ybiV Sugar phosphatase YbiV in Escherichia coli

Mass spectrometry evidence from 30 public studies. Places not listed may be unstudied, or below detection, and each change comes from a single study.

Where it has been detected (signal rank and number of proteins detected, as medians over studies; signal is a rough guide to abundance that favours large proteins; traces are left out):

cultured cells | #1000 of 2100 (25 studies, middle half 970 to 1200)
cultured cells (Escherichia coli with Escherichia virus T7) | #1300 of 2700 (1 study)
biofilm | #1400 of 2400 (1 study)
cultured cells (Escherichia coli with Escherichia phage hildybeyeler) | #1600 of 2400 (1 study)

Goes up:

aerobic vs anaerobic growth, wild type [uropathogenic Escherichia coli CFT073 cells grown in MOPS glucose minimal medium]: 1.7x (n=3)
aerobic vs anaerobic growth, wild type [Escherichia coli K-12 MG1655 cells grown in MOPS glucose minimal medium]: 2.2x (n=3)
early stationary phase vs exponential phase [Escherichia coli K-12 DH5α cells grown in M9LB medium]: 1.9x (n=3)
5x rnpA49 amplification vs rnpA49 parent, both at 30 C [Escherichia coli K-12 MG1655 cultures]: 1.5x (n=2)
tolC ybjP double deletion vs wild type, stationary phase [Escherichia coli BW25113 cells grown in Mueller Hinton broth, stationary phase]: 1.5x (n=3)

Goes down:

hfq deletion vs wild type [Escherichia coli K-12 MG1655 cells grown in Gutnick minimal medium and nitrogen-starved for 24 h]: 2.5x (n=3)